# Mycobacterium tuberculosis Rv3766 (Uncharacterized protein Rv3766) [O69731]

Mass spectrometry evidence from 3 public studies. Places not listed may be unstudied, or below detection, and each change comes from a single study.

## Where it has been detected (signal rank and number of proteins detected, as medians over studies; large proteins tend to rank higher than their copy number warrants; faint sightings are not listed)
* cultured cells [rank 1200 of 2100 (2 studies, 900 to 1600)]

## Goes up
* corramycin (0.125x MIC, 5 d) vs DMSO, in Mycobacterium tuberculosis H37Ra cells grown in 7H9 medium with OADC: 2.1-fold (n=4)
* streptomycin and telaprevir vs streptomycin alone, in cell pellets of Mycobacterium tuberculosis cultures: 1.5-fold (n=3)